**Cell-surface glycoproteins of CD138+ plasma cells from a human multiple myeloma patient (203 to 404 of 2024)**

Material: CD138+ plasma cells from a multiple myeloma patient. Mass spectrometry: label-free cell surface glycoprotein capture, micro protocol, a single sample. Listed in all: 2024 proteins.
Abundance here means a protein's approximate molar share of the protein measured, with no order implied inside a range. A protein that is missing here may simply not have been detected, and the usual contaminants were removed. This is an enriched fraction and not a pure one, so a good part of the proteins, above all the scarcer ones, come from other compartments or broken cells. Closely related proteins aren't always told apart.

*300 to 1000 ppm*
gene	name	annotated_in
ACADVL	Very long-chain specific acyl-CoA dehydrogenase, mitochondrial	mitochondrion
ACP2	Lysosomal acid phosphatase	lysosome
ACTA1/ACTC1/ACTG2/…	Actin, alpha skeletal muscle	cytoplasm and cytoskeleton
ALG2	Alpha-1,3/1,6-mannosyltransferase ALG2	endoplasmic reticulum
APOOL	MICOS complex subunit MIC27	mitochondrion
ARF1/ARF3	ADP-ribosylation factor 1	Golgi and synapse
ATAD3A	ATPase family AAA domain-containing protein 3A	mitochondrion
ATP2A2	Sarcoplasmic/endoplasmic reticulum calcium ATPase 2	endoplasmic reticulum and sarcoplasmic reticulum membrane
ATP5IF1	ATPase inhibitor, mitochondrial	mitochondrion
ATP5PB	ATP synthase peripheral stalk subunit b, mitochondrial	mitochondrion
ATP5PO	ATP synthase peripheral stalk subunit OSCP, mitochondrial	mitochondrion
BCAP31	B-cell receptor-associated protein 31	endoplasmic reticulum
BDH1	D-beta-hydroxybutyrate dehydrogenase, mitochondrial	mitochondrion
BOLA2	BolA-like protein 2	cytoplasm and nucleus
BTN3A1	Butyrophilin subfamily 3 member A1	cell membrane
BTN3A3	Butyrophilin subfamily 3 member A3	cell membrane
CADM1	Cell adhesion molecule 1	cell membrane and synapse
CCDC47	PAT complex subunit CCDC47	endoplasmic reticulum and rough endoplasmic reticulum membrane
CCR1	C-C chemokine receptor type 1	cell membrane
CD1D	Antigen-presenting glycoprotein CD1d	cell membrane and basolateral cell membrane
CD320	CD320 antigen	cell membrane
CD40	Tumor necrosis factor receptor superfamily member 5	cell membrane and secreted
CD99L2	CD99 antigen-like protein 2	cell membrane and cell junction
CFL1	Cofilin-1	nucleus and cytoplasm
CHCHD3	MICOS complex subunit MIC19	mitochondrion and cytoplasm
CLPP	ATP-dependent Clp protease proteolytic subunit, mitochondrial	mitochondrion
CNPY3	Protein canopy homolog 3	endoplasmic reticulum
COX4I1	Cytochrome c oxidase subunit 4 isoform 1, mitochondrial	mitochondrion
COX5A	Cytochrome c oxidase subunit 5A, mitochondrial	mitochondrion
COX6C	Cytochrome c oxidase subunit 6C	mitochondrion
CS	Citrate synthase, mitochondrial	mitochondrion
CTSC	Dipeptidyl peptidase 1	lysosome
DARS1	Aspartate--tRNA ligase, cytoplasmic	cytoplasm and cytosol
DEFA3/DEFA1	Neutrophil defensin 3	secreted
DERL1	Derlin-1	endoplasmic reticulum
DERL3	Derlin-3	endoplasmic reticulum
DKC1	H/ACA ribonucleoprotein complex subunit DKC1	nucleus and nucleolus
DPP7	Dipeptidyl peptidase 2	lysosome and cytoplasmic vesicle
DYNLL1/DYNLL2	Dynein light chain 1, cytoplasmic	cytoplasm and cytoskeleton
EEF1G	Elongation factor 1-gamma	
ELAVL1	ELAV-like protein 1	cytoplasm and nucleus
EMB	Embigin	cell membrane and synapse
EPRS1	Bifunctional glutamate/proline--tRNA ligase	cytoplasm and cytosol
ERGIC1	Endoplasmic reticulum-Golgi intermediate compartment protein 1	endoplasmic reticulum and Golgi
ERGIC2	Endoplasmic reticulum-Golgi intermediate compartment protein 2	endoplasmic reticulum and Golgi
ERH	Enhancer of rudimentary homolog	nucleus
ERO1A	ERO1-like protein alpha	endoplasmic reticulum and Golgi
ERP29	Endoplasmic reticulum resident protein 29	endoplasmic reticulum and melanosome
FH	Fumarate hydratase, mitochondrial	mitochondrion and cytoplasm
GALNT2	Polypeptide N-acetylgalactosaminyltransferase 2	Golgi and secreted
GAPDH	Glyceraldehyde-3-phosphate dehydrogenase	cytoplasm and cytosol
GAR1	H/ACA ribonucleoprotein complex subunit 1	nucleus and nucleolus
GCDH	Glutaryl-CoA dehydrogenase, mitochondrial	mitochondrion
GLG1	Golgi apparatus protein 1	Golgi and cytoplasm
GNB2	Guanine nucleotide-binding protein G(I)/G(S)/G(T) subunit beta-2	cytoplasm and perinuclear region
GNG7	Guanine nucleotide-binding protein G(I)/G(S)/G(O) subunit gamma-7	cell membrane
GOLM2	Protein GOLM2	membrane
GPX1	Glutathione peroxidase 1	cytoplasm and mitochondrion
GYPC	Glycophorin-C	cell membrane
H1-2	Histone H1.2	nucleus and chromosome
H2BC14/H2BC15/H2BC9/…	Histone H2B type 1-M	nucleus and chromosome
HADHA	Trifunctional enzyme subunit alpha, mitochondrial	mitochondrion
HADHB	Trifunctional enzyme subunit beta, mitochondrial	mitochondrion and endoplasmic reticulum
HBB/HBD	Hemoglobin subunit beta	
HNRNPD	Heterogeneous nuclear ribonucleoprotein D0	nucleus and cytoplasm
HNRNPH1	Heterogeneous nuclear ribonucleoprotein H	nucleus and nucleoplasm
HP1BP3	Heterochromatin protein 1-binding protein 3	nucleus and chromosome
IDH3A	Isocitrate dehydrogenase [NAD] subunit alpha, mitochondrial	mitochondrion
IDH3B	Isocitrate dehydrogenase [NAD] subunit beta, mitochondrial	mitochondrion
IGSF8	Immunoglobulin superfamily member 8	cell membrane
IMMT	MICOS complex subunit MIC60	mitochondrion
INSR	Insulin receptor	cell membrane and late endosome
ITGA4	Integrin alpha-4	membrane
ITGB1	Integrin beta-1	cell membrane and cell projection
LMNB2	Lamin-B2	nucleus
LY9	T-lymphocyte surface antigen Ly-9	membrane and cell membrane
MGAT2	Alpha-1,6-mannosyl-glycoprotein 2-beta-N-acetylglucosaminyltransferase	Golgi
MGST1	Microsomal glutathione S-transferase 1	endoplasmic reticulum and mitochondrion
MOGS	Mannosyl-oligosaccharide glucosidase	endoplasmic reticulum
MT-ATP8	ATP synthase F(0) complex subunit 8	mitochondrion
NCAM1	Neural cell adhesion molecule 1	cell membrane and secreted
NCL	Nucleolin	nucleus and nucleolus
NDUFA10	NADH dehydrogenase [ubiquinone] 1 alpha subcomplex subunit 10, mitochondrial	mitochondrion
NDUFA12	NADH dehydrogenase [ubiquinone] 1 alpha subcomplex subunit 12	mitochondrion
NDUFA13	NADH dehydrogenase [ubiquinone] 1 alpha subcomplex subunit 13	mitochondrion and nucleus
NDUFA2	NADH dehydrogenase [ubiquinone] 1 alpha subcomplex subunit 2	mitochondrion
NDUFA6	NADH dehydrogenase [ubiquinone] 1 alpha subcomplex subunit 6	mitochondrion
NDUFA9	NADH dehydrogenase [ubiquinone] 1 alpha subcomplex subunit 9, mitochondrial	mitochondrion
NDUFB8	NADH dehydrogenase [ubiquinone] 1 beta subcomplex subunit 8, mitochondrial	mitochondrion
NDUFS2	NADH dehydrogenase [ubiquinone] iron-sulfur protein 2, mitochondrial	mitochondrion
NDUFS8	NADH dehydrogenase [ubiquinone] iron-sulfur protein 8, mitochondrial	mitochondrion
NDUFV1	NADH dehydrogenase [ubiquinone] flavoprotein 1, mitochondrial	mitochondrion
NDUFV2	NADH dehydrogenase [ubiquinone] flavoprotein 2, mitochondrial	mitochondrion
NHP2	H/ACA ribonucleoprotein complex subunit 2	nucleus and nucleolus
NOP10	H/ACA ribonucleoprotein complex subunit 3	nucleus and nucleolus
NT5E	5'-nucleotidase	cell membrane
OS9	Protein OS-9	endoplasmic reticulum
PCBP1	Poly(rC)-binding protein 1	nucleus and cytoplasm
PCBP2	Poly(rC)-binding protein 2	nucleus and cytoplasm
PCMT1	Protein-L-isoaspartate(D-aspartate) O-methyltransferase	cytoplasm and cytosol
PCYOX1	Prenylcysteine oxidase 1	lysosome
PDK1	[Pyruvate dehydrogenase (acetyl-transferring)] kinase isozyme 1, mitochondrial	mitochondrion
PFN1	Profilin-1	cytoplasm and cytoskeleton
PKM	Pyruvate kinase PKM	cytoplasm and nucleus
PLP2	Proteolipid protein 2	membrane
PRDX2	Peroxiredoxin-2	cytoplasm
PTPRA	Receptor-type tyrosine-protein phosphatase alpha	cell membrane and cell junction
PTPRC	Receptor-type tyrosine-protein phosphatase C	cell membrane and membrane raft
QSOX2	Sulfhydryl oxidase 2	membrane and secreted
RAB1A	Ras-related protein Rab-1A	Golgi and endoplasmic reticulum
RAB6A/RAB6B	Ras-related protein Rab-6A	Golgi and cytoplasmic vesicle
RACK1	Small ribosomal subunit protein RACK1	cell membrane and cytoplasm
RCN1	Reticulocalbin-1	endoplasmic reticulum
RPL10A	Large ribosomal subunit protein uL1	cytoplasm
RPL12	Large ribosomal subunit protein uL11	cytoplasm
RPL13A	Large ribosomal subunit protein uL13	cytoplasm
RPL14	Large ribosomal subunit protein eL14	cytoplasm
RPL22	Large ribosomal subunit protein eL22	cytoplasm
RPL27	Large ribosomal subunit protein eL27	cytoplasm and cytosol
RPL3	Large ribosomal subunit protein uL3	nucleus and nucleolus
RPLP0/RPLP0P6	Large ribosomal subunit protein uL10	nucleus and cytoplasm
RPLP2	Large ribosomal subunit protein P2	
RPS18	Small ribosomal subunit protein uS13	cytoplasm
RPS25	Small ribosomal subunit protein eS25	cytoplasm
RPS26/RPS26P11	Small ribosomal subunit protein eS26	cytoplasm and cytosol
RPS4X	Small ribosomal subunit protein eS4, X isoform	cytoplasm and nucleus
RPS6	Small ribosomal subunit protein eS6	cytoplasm and nucleus
RPS7	Small ribosomal subunit protein eS7	cytoplasm and cytoskeleton
RPS8	Small ribosomal subunit protein eS8	cytoplasm and membrane
SCAMP3	Secretory carrier-associated membrane protein 3	membrane
SDF4	45 kDa calcium-binding protein	Golgi and cytoplasm
SDHA	Succinate dehydrogenase [ubiquinone] flavoprotein subunit, mitochondrial	mitochondrion
SDHB	Succinate dehydrogenase [ubiquinone] iron-sulfur subunit, mitochondrial	mitochondrion
SEC61B	Protein transport protein Sec61 subunit beta	endoplasmic reticulum
SFPQ	Splicing factor, proline- and glutamine-rich	nucleus and cytoplasm
SFXN1	Sideroflexin-1	mitochondrion
SLC1A4	Neutral amino acid transporter A	membrane and melanosome
SLC25A1	Tricarboxylate transport protein, mitochondrial	mitochondrion
SLC25A13	Electrogenic aspartate/glutamate antiporter SLC25A13, mitochondrial	mitochondrion
SLC30A1	Proton-coupled zinc antiporter SLC30A1	cell membrane and basolateral cell membrane
SLC7A1	High affinity cationic amino acid transporter 1	cell membrane
SNRPD3	Small nuclear ribonucleoprotein Sm D3	cytoplasm and cytosol
SNRPE	Small nuclear ribonucleoprotein E	cytoplasm and cytosol
SNU13	NHP2-like protein 1	nucleus and nucleolus
SRP14	Signal recognition particle 14 kDa protein	cytoplasm
SRPRB	Signal recognition particle receptor subunit beta	endoplasmic reticulum
SRSF11	Serine/arginine-rich splicing factor 11	nucleus
SSR2	Translocon-associated protein subunit beta	endoplasmic reticulum
TAP2	Antigen peptide transporter 2	endoplasmic reticulum
TBL2	Transducin beta-like protein 2	
TM9SF1	Transmembrane 9 superfamily member 1	lysosome and cytoplasmic vesicle
TMED1	Transmembrane emp24 domain-containing protein 1	cell membrane and endoplasmic reticulum
TMED2	Transmembrane emp24 domain-containing protein 2	cytoplasmic vesicle membrane and cytoplasmic vesicle
TMEM167A	Protein kish-A	Golgi
TMEM205	Transmembrane protein 205	membrane
TMEM30A	Cell cycle control protein 50A	membrane and cell membrane
TOP1	DNA topoisomerase 1	nucleus and nucleolus
TPP1	Tripeptidyl-peptidase 1	lysosome and melanosome
TRAM1	Translocating chain-associated membrane protein 1	endoplasmic reticulum
TRAP1	Heat shock protein 75 kDa, mitochondrial	mitochondrion
TUBB	Tubulin beta chain	cytoplasm and cytoskeleton
TXN	Thioredoxin	nucleus and cytoplasm
U2AF1	Splicing factor U2AF 35 kDa subunit	nucleus
UFL1	E3 UFM1-protein ligase 1	endoplasmic reticulum and cytoplasm
UQCR10	Cytochrome b-c1 complex subunit 9	mitochondrion
UQCRC1	Cytochrome b-c1 complex subunit 1, mitochondrial	mitochondrion
VAPA	Vesicle-associated membrane protein-associated protein A	endoplasmic reticulum and cell membrane
VCP	Transitional endoplasmic reticulum ATPase	cytoplasm and cytosol
VDAC1	Non-selective voltage-gated ion channel VDAC1	mitochondrion and cell membrane
VDAC3	Non-selective voltage-gated ion channel VDAC3	mitochondrion and membrane
VKORC1	Vitamin K epoxide reductase complex subunit 1	endoplasmic reticulum

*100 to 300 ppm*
gene_name	protein	annotated_in
ALG5	Dolichyl-phosphate beta-glucosyltransferase	endoplasmic reticulum
ATP13A1	Endoplasmic reticulum transmembrane helix translocase	endoplasmic reticulum
CD46	Membrane cofactor protein	cytoplasmic vesicle and secretory vesicle
CD7	T-cell antigen CD7	membrane
COPE	Coatomer subunit epsilon	cytoplasm and Golgi
DAD1	Dolichyl-diphosphooligosaccharide--protein glycosyltransferase subunit DAD1	endoplasmic reticulum
DERL2	Derlin-2	endoplasmic reticulum
EEF1B2	Elongation factor 1-beta	
EMC1	ER membrane protein complex subunit 1	endoplasmic reticulum
EMC7	Endoplasmic reticulum membrane protein complex subunit 7	endoplasmic reticulum
FKBP11	Peptidyl-prolyl cis-trans isomerase FKBP11	membrane
H1-0	Histone H1.0	nucleus and chromosome
IKBIP	Inhibitor of nuclear factor kappa-B kinase-interacting protein	endoplasmic reticulum
LILRB4	Leukocyte immunoglobulin-like receptor subfamily B member 4	cell membrane
MPDU1	Mannose-P-dolichol utilization defect 1 protein	membrane
MPZL1	Myelin protein zero-like protein 1	membrane
NDUFB5	NADH dehydrogenase [ubiquinone] 1 beta subcomplex subunit 5, mitochondrial	mitochondrion
NUCB1	Nucleobindin-1	Golgi and cytoplasm
PAICS	Bifunctional phosphoribosylaminoimidazole carboxylase/phosphoribosylaminoimidazole succinocarboxamide synthetase	
PDHB	Pyruvate dehydrogenase E1 component subunit beta, mitochondrial	mitochondrion
PRPF19	Pre-mRNA-processing factor 19	nucleus and nucleoplasm
PUF60	Poly(U)-binding-splicing factor PUF60	nucleus
RAP1B/RAP1BL	Ras-related protein Rap-1b	cell membrane and cytoplasm
RPL36	Large ribosomal subunit protein eL36	cytoplasm and cytosol
RPS12	Small ribosomal subunit protein eS12	cytoplasm and nucleus
RPS13	Small ribosomal subunit protein uS15	cytoplasm and nucleus
RPS17	Small ribosomal subunit protein eS17	cytoplasm and nucleus
SLC25A10	Mitochondrial dicarboxylate carrier	mitochondrion
SLC26A6	Solute carrier family 26 member 6	cell membrane and apical cell membrane
SNRNP70	U1 small nuclear ribonucleoprotein 70 kDa	nucleus and nucleoplasm
SUMF2	Inactive C-alpha-formylglycine-generating enzyme 2	endoplasmic reticulum